## SUPV3L1 (ATP-dependent RNA helicase SUPV3L1, mitochondrial), Gallus gallus

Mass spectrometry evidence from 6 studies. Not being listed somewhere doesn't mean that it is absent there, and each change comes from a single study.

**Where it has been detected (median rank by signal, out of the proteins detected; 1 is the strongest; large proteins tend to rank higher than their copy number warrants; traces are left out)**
• DT40 cells	no. 1600 of 5100 (2 studies, 1600 to 1700)
• midbrain	no. 2400 of 5800 (1 study)
• liver	no. 2600 of 5300 (1 study)
• chondrogenic micromass culture	no. 3200 of 5900 (1 study)

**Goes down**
• day 15 vs day 1 of chondrogenic culture, in chondrogenic micromass cultures from chicken embryonic limb bud chondroprogenitor cells: 1.6-fold (n=3)

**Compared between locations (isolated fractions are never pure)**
• migrasomes (trypsin) vs cell body, in Gallus gallus embryo cells: 1.8-fold higher (n=2)